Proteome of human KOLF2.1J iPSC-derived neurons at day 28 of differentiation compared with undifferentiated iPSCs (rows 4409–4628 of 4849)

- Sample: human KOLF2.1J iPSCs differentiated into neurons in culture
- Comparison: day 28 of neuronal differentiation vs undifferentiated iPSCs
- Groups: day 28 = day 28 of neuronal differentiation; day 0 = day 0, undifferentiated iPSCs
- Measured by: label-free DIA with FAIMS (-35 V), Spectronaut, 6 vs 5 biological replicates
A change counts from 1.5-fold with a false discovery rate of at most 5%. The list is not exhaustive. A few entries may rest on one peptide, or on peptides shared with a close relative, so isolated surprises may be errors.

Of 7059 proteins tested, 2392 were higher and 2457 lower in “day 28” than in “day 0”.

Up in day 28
Gene	Accession	Description	Factor	Replicates agreeing
MMAA	Q8IVH4	Methylmalonic aciduria type A protein, mitochondrial	1.7-fold	6/6
CAPN2	P17655	Calpain-2 catalytic subunit	1.7-fold	6/6
ZZEF1	O43149	Zinc finger ZZ-type and EF-hand domain-containing protein 1	1.7-fold	6/6
TRAPPC10	P48553	Trafficking protein particle complex subunit 10	1.7-fold	6/6
MRPL28	Q13084	Large ribosomal subunit protein bL28m	1.7-fold	5/6
PIP4K2A	P48426	Phosphatidylinositol 5-phosphate 4-kinase type-2 alpha	1.7-fold	6/6
RIC8A	Q9NPQ8	Chaperone Ric-8A	1.7-fold	6/6
FNDC3A	Q9Y2H6	Fibronectin type-III domain-containing protein 3A	1.7-fold	6/6
NATD1	Q8N6N6	Protein NATD1	1.7-fold	5/5
RAB3B	P20337	Ras-related protein Rab-3B	1.7-fold	6/6
TOR2A	Q5JU69	Torsin-2A	1.7-fold	6/6
KMT2A	A0A3B3ITT0	Lysine methyltransferase 2A	1.7-fold	6/6
F8A1	P23610	40-kDa huntingtin-associated protein	1.7-fold	6/6
SLC16A2	P36021	Monocarboxylate transporter 8	1.7-fold	6/6
SLAIN2	Q9P270	SLAIN motif-containing protein 2	1.7-fold	6/6
GYS1	P13807	Glycogen [starch] synthase, muscle	1.7-fold	6/6
KHDRBS3	O75525	KH domain-containing, RNA-binding, signal transduction-associated protein 3	1.7-fold	5/6
RPS6KB1	P23443	Ribosomal protein S6 kinase beta-1	1.7-fold	6/6
CLK3	P49761	Dual specificity protein kinase CLK3	1.7-fold	4/4
WDR91	A4D1P6	WD repeat-containing protein 91	1.7-fold	6/6
AP1B1	Q10567	AP-1 complex subunit beta-1	1.7-fold	6/6
UBE2F	Q969M7	NEDD8-conjugating enzyme UBE2F	1.7-fold	5/5
ARHGDIA	P52565	Rho GDP-dissociation inhibitor 1	1.7-fold	6/6
PLXNB1	O43157	Plexin-B1	1.7-fold	6/6
EXOC1	Q9NV70	Exocyst complex component 1	1.7-fold	6/6
KNL1	Q8NG31	Outer kinetochore KNL1 complex subunit KNL1	1.7-fold	3/3
SCRN3	Q0VDG4	Secernin-3	1.7-fold	6/6
GLUD1	P00367	Glutamate dehydrogenase 1, mitochondrial	1.7-fold	6/6
SPECC1L	Q69YQ0	Cytospin-A	1.7-fold	6/6
COX4I1	P13073	Cytochrome c oxidase subunit 4 isoform 1, mitochondrial	1.7-fold	6/6
SCAMP1	O15126	Secretory carrier-associated membrane protein 1	1.7-fold	6/6
GPR89A/GPR89B	B7ZAQ6	Golgi pH regulator A	1.7-fold	6/6
CBFA2T2	O43439	Protein CBFA2T2	1.7-fold	5/5
PDE12	Q6L8Q7	2',5'-phosphodiesterase 12	1.7-fold	6/6
GSS	P48637	Glutathione synthetase	1.7-fold	6/6
ATP5MF	P56134	ATP synthase F(0) complex subunit f, mitochondrial	1.7-fold	5/6
QPRT	Q15274	Nicotinate-nucleotide pyrophosphorylase [carboxylating]	1.7-fold	6/6
NMNAT1	Q9HAN9	Nicotinamide/nicotinic acid mononucleotide adenylyltransferase 1	1.7-fold	5/5
RHOC	P08134	Rho-related GTP-binding protein RhoC	1.7-fold	6/6
COX7A2L	O14548	Cytochrome c oxidase subunit 7A2-like, mitochondrial	1.7-fold	6/6
EXOC7	B4DJ07	Exocyst complex component 7	1.7-fold	6/6
PITRM1	Q5JRX3	Presequence protease, mitochondrial	1.7-fold	6/6
CALCOCO2	Q13137	Calcium-binding and coiled-coil domain-containing protein 2	1.7-fold	6/6
CAPZA1	P52907	F-actin-capping protein subunit alpha-1	1.7-fold	6/6
RNF130	Q86XS8	E3 ubiquitin-protein ligase RNF130	1.7-fold	5/6
FIBP	O43427	Acidic fibroblast growth factor intracellular-binding protein	1.7-fold	6/6
EPN2	O95208	Epsin-2	1.7-fold	5/6
MEGF10	Q96KG7	Multiple epidermal growth factor-like domains protein 10	1.7-fold	6/6
R3HCC1	Q9Y3T6	R3H and coiled-coil domain-containing protein 1	1.7-fold	6/6
CAPZB	P47756	F-actin-capping protein subunit beta	1.7-fold	6/6
DGUOK	Q16854	Deoxyguanosine kinase, mitochondrial	1.7-fold	6/6
CRB2	Q5IJ48	Protein crumbs homolog 2	1.7-fold	5/5
ATP13A1	Q9HD20	Endoplasmic reticulum transmembrane helix translocase	1.7-fold	6/6
MAPDA	Q6DHV7	N6-Methyl-AMP deaminase	1.7-fold	5/6
C7orf25	Q9BPX7	UPF0415 protein C7orf25	1.7-fold	6/6
SURF4	O15260	Surfeit locus protein 4	1.7-fold	5/6
CTDNEP1	O95476	CTD nuclear envelope phosphatase 1	1.7-fold	5/5
EXOC4	Q96A65	Exocyst complex component 4	1.7-fold	6/6
FPGT	O14772	Fucose-1-phosphate guanylyltransferase	1.7-fold	6/6
SH3BGRL	O75368	Adapter SH3BGRL	1.7-fold	6/6
STK38	Q15208	Serine/threonine-protein kinase 38	1.7-fold	5/6
VAC14	Q08AM6	Protein VAC14 homolog	1.7-fold	6/6
IMPDH1	P20839	Inosine-5'-monophosphate dehydrogenase 1	1.7-fold	6/6
MCAM	P43121	Cell surface glycoprotein MUC18	1.7-fold	6/6
MDH2	P40926	Malate dehydrogenase, mitochondrial	1.7-fold	6/6
UBR1	Q8IWV7	E3 ubiquitin-protein ligase UBR1	1.7-fold	6/6
AKAP10	O43572	A-kinase anchor protein 10, mitochondrial	1.7-fold	6/6
FABP3	P05413	Fatty acid-binding protein, heart	1.7-fold	5/5
TCEA2	Q15560	Transcription elongation factor A protein 2	1.7-fold	6/6
EIF2B4	Q9UI10	Translation initiation factor eIF2B subunit delta	1.7-fold	6/6
GPD2	P43304	Glycerol-3-phosphate dehydrogenase, mitochondrial	1.7-fold	6/6
FIG4	Q92562	Polyphosphoinositide phosphatase	1.7-fold	6/6
RPTOR	Q8N122	Regulatory-associated protein of mTOR	1.7-fold	6/6
SGPP1	Q9BX95	Sphingosine-1-phosphate phosphatase 1	1.7-fold	4/4
TEX264	Q9Y6I9	Testis-expressed protein 264	1.7-fold	6/6
CDKN1B	P46527	Cyclin-dependent kinase inhibitor 1B	1.7-fold	6/6
R3HDM2	Q9Y2K5	R3H domain-containing protein 2	1.7-fold	4/4
AKR7A2	O43488	Aflatoxin B1 aldehyde reductase member 2	1.7-fold	6/6
CUL3	Q13618	Cullin-3	1.7-fold	6/6
ACTG1	P63261	Actin, cytoplasmic 2	1.7-fold	6/6
FLOT2	Q14254	Flotillin-2	1.7-fold	6/6
TAF15	Q92804	TATA-binding protein-associated factor 2N	1.7-fold	5/6
VTA1	Q9NP79	Vacuolar protein sorting-associated protein VTA1 homolog	1.7-fold	6/6
SNX14	Q9Y5W7	Sorting nexin-14	1.7-fold	6/6
CDK16	Q00536	Cyclin-dependent kinase 16	1.7-fold	6/6
SRSF7	Q16629	Serine/arginine-rich splicing factor 7	1.7-fold	6/6
RTN4R	Q9BZR6	Reticulon-4 receptor	1.7-fold	6/6
CUL2	Q13617	Cullin-2	1.7-fold	6/6
ERCC4	Q92889	DNA repair endonuclease XPF	1.7-fold	6/6
POMK	Q9H5K3	Protein O-mannose kinase	1.7-fold	6/6
TMED7	Q9Y3B3	Transmembrane emp24 domain-containing protein 7	1.7-fold	6/6
PXK	Q7Z7A4	PX domain-containing protein kinase-like protein	1.7-fold	6/6
TERF2	Q15554	Telomeric repeat-binding factor 2	1.6-fold	6/6
PFDN2	Q9UHV9	Prefoldin subunit 2	1.6-fold	6/6
ABCD1	P33897	ATP-binding cassette sub-family D member 1	1.6-fold	6/6
FLRT2	O43155	Leucine-rich repeat transmembrane protein FLRT2	1.6-fold	3/3
FIS1	Q9Y3D6	Mitochondrial fission 1 protein	1.6-fold	6/6
BCAT2	O15382	Branched-chain-amino-acid aminotransferase, mitochondrial	1.6-fold	6/6
PHAF1	Q9BSU1	Phagosome assembly factor 1	1.6-fold	5/5
COQ6	Q9Y2Z9	Ubiquinone biosynthesis monooxygenase COQ6, mitochondrial	1.6-fold	6/6
PDHA1	P08559	Pyruvate dehydrogenase E1 component subunit alpha, somatic form, mitochondrial	1.6-fold	6/6
PAFAH1B2	P68402	Platelet-activating factor acetylhydrolase IB subunit alpha2	1.6-fold	6/6
PTPN23	Q9H3S7	Tyrosine-protein phosphatase non-receptor type 23	1.6-fold	6/6
DOCK4	Q8N1I0	Dedicator of cytokinesis protein 4	1.6-fold	6/6
PFDN6	O15212	Prefoldin subunit 6	1.6-fold	6/6
SORCS3	Q9UPU3	VPS10 domain-containing receptor SorCS3	1.6-fold	4/4
FAM120C	Q9NX05	Constitutive coactivator of PPAR-gamma-like protein 2	1.6-fold	6/6
DTNA	Q9Y4J8	Dystrobrevin alpha	1.6-fold	6/6
HSPA2	P54652	Heat shock-related 70 kDa protein 2	1.6-fold	5/6
CPT2	P23786	Carnitine O-palmitoyltransferase 2, mitochondrial	1.6-fold	6/6

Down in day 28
Gene	Protein id	Description	Factor	Replicates agreeing
SSR3	Q9UNL2	Translocon-associated protein subunit gamma	1.7-fold	6/6
EPG5	Q9HCE0	Ectopic P granules protein 5 homolog	1.7-fold	6/6
IFT172	Q9UG01	Intraflagellar transport protein 172 homolog	1.7-fold	6/6
MOB1B/MOB1A	Q7L9L4	MOB kinase activator 1B	1.7-fold	5/5
NAA30	Q147X3	N-alpha-acetyltransferase 30	1.7-fold	6/6
RAN	P62826	GTP-binding nuclear protein Ran	1.7-fold	6/6
EIF4B	P23588	Eukaryotic translation initiation factor 4B	1.7-fold	6/6
MRPL10	Q7Z7H8	Large ribosomal subunit protein uL10m	1.7-fold	4/5
CNOT10	Q9H9A5	CCR4-NOT transcription complex subunit 10	1.7-fold	6/6
AKAP8L	Q9ULX6	A-kinase anchor protein 8-like	1.7-fold	6/6
RNF169	Q8NCN4	E3 ubiquitin-protein ligase RNF169	1.7-fold	2/2
LRRC41	Q15345	Leucine-rich repeat-containing protein 41	1.7-fold	6/6
MAN2B1	O00754	Lysosomal alpha-mannosidase	1.7-fold	6/6
EEF1AKMT1	Q8WVE0	EEF1A lysine methyltransferase 1	1.7-fold	2/2
PYGM	P11217	Glycogen phosphorylase, muscle form	1.7-fold	6/6
ASCC3	Q8N3C0	Activating signal cointegrator 1 complex subunit 3	1.7-fold	6/6
CPOX	P36551	Oxygen-dependent coproporphyrinogen-III oxidase, mitochondrial	1.7-fold	6/6
ASB1	Q9Y576	Ankyrin repeat and SOCS box protein 1	1.7-fold	4/4
MTA2	O94776	Metastasis-associated protein MTA2	1.7-fold	6/6
METAP1	P53582	Methionine aminopeptidase 1	1.7-fold	6/6
TTC14	Q96N46	Tetratricopeptide repeat protein 14	1.7-fold	5/5
PBDC1	Q9BVG4	Protein PBDC1	1.6-fold	6/6
TAF5	Q15542	Transcription initiation factor TFIID subunit 5	1.6-fold	5/5
AP5M1	Q9H0R1	AP-5 complex subunit mu-1	1.6-fold	6/6
ZFYVE21	Q9BQ24	Zinc finger FYVE domain-containing protein 21	1.6-fold	5/5
EED	O75530	Polycomb protein EED	1.6-fold	5/6
MAP3K7	O43318	Mitogen-activated protein kinase kinase kinase 7	1.6-fold	6/6
SNRNP200	O75643	U5 small nuclear ribonucleoprotein 200 kDa helicase	1.6-fold	6/6
SPEN	Q96T58	Msx2-interacting protein	1.6-fold	6/6
CHPF	Q8IZ52	Chondroitin sulfate synthase 2	1.6-fold	6/6
INTS5	Q6P9B9	Integrator complex subunit 5	1.6-fold	6/6
PRPF8	Q6P2Q9	Pre-mRNA-processing-splicing factor 8	1.6-fold	6/6
XPO1	O14980	Exportin-1	1.6-fold	6/6
KIF13B	Q9NQT8	Kinesin-like protein KIF13B	1.6-fold	3/3
EXT2	Q93063	Exostosin-2	1.6-fold	6/6
TMOD3	Q9NYL9	Tropomodulin-3	1.6-fold	5/5
CNN3	Q15417	Calponin-3	1.6-fold	6/6
TRMT61A	Q96FX7	tRNA (adenine(58)-N(1))-methyltransferase catalytic subunit TRMT61A	1.6-fold	6/6
SKIC8	Q9GZS3	Superkiller complex protein 8	1.6-fold	6/6
MRPL45	Q9BRJ2	Large ribosomal subunit protein mL45	1.6-fold	6/6
EIF4H	Q15056	Eukaryotic translation initiation factor 4H	1.6-fold	6/6
PMPCA	Q10713	Mitochondrial-processing peptidase subunit alpha	1.6-fold	6/6
HDAC2	Q92769	Histone deacetylase 2	1.6-fold	6/6
PHIP	Q8WWQ0	PH-interacting protein	1.6-fold	6/6
PARG	Q86W56	Poly(ADP-ribose) glycohydrolase	1.6-fold	6/6
HAX1	O00165	HCLS1-associated protein X-1	1.6-fold	6/6
POGZ	Q7Z3K3	Pogo transposable element with ZNF domain	1.6-fold	6/6
PFKFB3	Q16875	6-phosphofructo-2-kinase/fructose-2,6-bisphosphatase 3	1.6-fold	6/6
RBM26	Q5T8P6	RNA-binding protein 26	1.6-fold	6/6
TRMU	O75648	Mitochondrial tRNA-specific 2-thiouridylase 1	1.6-fold	5/5
LSM14A	Q8ND56	Protein LSM14 homolog A	1.6-fold	6/6
ABCC5	O15440	ATP-binding cassette sub-family C member 5	1.6-fold	5/5
DENND10P1/DENND10	Q6NSW5	Putative DENN domain-containing protein 10 B	1.6-fold	6/6
TNKS1BP1	Q9C0C2	182 kDa tankyrase-1-binding protein	1.6-fold	6/6
POP4	O95707	Ribonuclease P protein subunit p29	1.6-fold	5/5
SMIM20	Q8N5G0	Small integral membrane protein 20	1.6-fold	6/6
DNMBP	Q6XZF7	Dynamin-binding protein	1.6-fold	5/5
ZRSR2P1/ZRSR2	Q15695	U2 small nuclear ribonucleoprotein auxiliary factor 35 kDa subunit-related protein 1	1.6-fold	5/5
PFKFB2	O60825	6-phosphofructo-2-kinase/fructose-2,6-bisphosphatase 2	1.6-fold	6/6
TUBGCP4	Q9UGJ1	Gamma-tubulin complex component 4	1.6-fold	6/6
DCAF11	Q8TEB1	DDB1- and CUL4-associated factor 11	1.6-fold	6/6
MYL6B	P14649	Myosin light chain 6B	1.6-fold	6/6
TXNDC15	Q96J42	Thioredoxin domain-containing protein 15	1.6-fold	6/6
USP16	Q9Y5T5	Ubiquitin carboxyl-terminal hydrolase 16	1.6-fold	6/6
AKAP17A	Q02040	A-kinase anchor protein 17A	1.6-fold	4/5
HNRNPH1	P31943	Heterogeneous nuclear ribonucleoprotein H	1.6-fold	6/6
PAK4	O96013	Serine/threonine-protein kinase PAK 4	1.6-fold	6/6
MRPS35	P82673	Small ribosomal subunit protein mS35	1.6-fold	6/6
MAP2K7	O14733	Dual specificity mitogen-activated protein kinase kinase 7	1.6-fold	6/6
TLE3	H0YL70	TLE family member 3, transcriptional corepressor	1.6-fold	6/6
NUS1	Q96E22	Dehydrodolichyl diphosphate synthase complex subunit NUS1	1.6-fold	6/6
RCN2	Q14257	Reticulocalbin-2	1.6-fold	6/6
EFL1	Q7Z2Z2	Elongation factor-like GTPase 1	1.6-fold	6/6
EEPD1	Q7L9B9	Endonuclease/exonuclease/phosphatase family domain-containing protein 1	1.6-fold	4/4
PHF12	Q96QT6	PHD finger protein 12	1.6-fold	4/4
REPIN1	Q9BWE0	DNA-binding protein REPIN1	1.6-fold	5/6
AMBRA1	Q9C0C7	Activating molecule in BECN1-regulated autophagy protein 1	1.6-fold	4/4
PEX1	O43933	Peroxisomal ATPase PEX1	1.6-fold	6/6
FASN	P49327	Fatty acid synthase	1.6-fold	6/6
PAPOLA	P51003	Poly(A) polymerase alpha	1.6-fold	6/6
ARCN1	P48444	Coatomer subunit delta	1.6-fold	6/6
CDC16	Q13042	Cell division cycle protein 16 homolog	1.6-fold	6/6
DDB1	Q16531	DNA damage-binding protein 1	1.6-fold	6/6
BACH1	O14867	Transcription regulator protein BACH1	1.6-fold	6/6
TXLNA	P40222	Alpha-taxilin	1.6-fold	6/6
DHX36	Q9H2U1	ATP-dependent DNA/RNA helicase DHX36	1.6-fold	6/6
STAG1	Q8WVM7	Cohesin subunit SA-1	1.6-fold	6/6
USP8	P40818	Ubiquitin carboxyl-terminal hydrolase 8	1.6-fold	6/6
SEPTIN9	Q9UHD8	Septin-9	1.6-fold	6/6
CDC27	P30260	Cell division cycle protein 27 homolog	1.6-fold	5/6
LONP2	Q86WA8	Lon protease homolog 2, peroxisomal	1.6-fold	6/6
HNRNPC	P07910	Heterogeneous nuclear ribonucleoproteins C1/C2	1.6-fold	6/6
BRD1	O95696	Bromodomain-containing protein 1	1.6-fold	6/6
IGF2R	P11717	Cation-independent mannose-6-phosphate receptor	1.6-fold	6/6
HIRIP3	Q9BW71	HIRA-interacting protein 3	1.6-fold	6/6
SRPRA	P08240	Signal recognition particle receptor subunit alpha	1.6-fold	6/6
A0A0B4J2A0	A0A0B4J2A0	Sedoheptulokinase	1.6-fold	6/6
DAD1	P61803	Dolichyl-diphosphooligosaccharide--protein glycosyltransferase subunit DAD1	1.6-fold	6/6
TBCE	Q15813	Tubulin-specific chaperone E	1.6-fold	6/6
LPIN2	Q92539	Phosphatidate phosphatase LPIN2	1.6-fold	3/3
EIF5	P55010	Eukaryotic translation initiation factor 5	1.6-fold	6/6
ELOC	Q15369	Elongin-C	1.6-fold	5/5
PIAS2	O75928	E3 SUMO-protein ligase PIAS2	1.6-fold	5/6
PBX1	P40424	Pre-B-cell leukemia transcription factor 1	1.6-fold	6/6
SCAF4	O95104	SR-related and CTD-associated factor 4	1.6-fold	6/6
EFTUD2	Q15029	116 kDa U5 small nuclear ribonucleoprotein component	1.6-fold	6/6
DHX57	Q6P158	Putative ATP-dependent RNA helicase DHX57	1.6-fold	6/6
RBM39	Q14498	RNA-binding protein 39	1.6-fold	6/6
TUBGCP3	Q96CW5	Gamma-tubulin complex component 3	1.6-fold	6/6
NUMB	P49757	Protein numb homolog	1.6-fold	6/6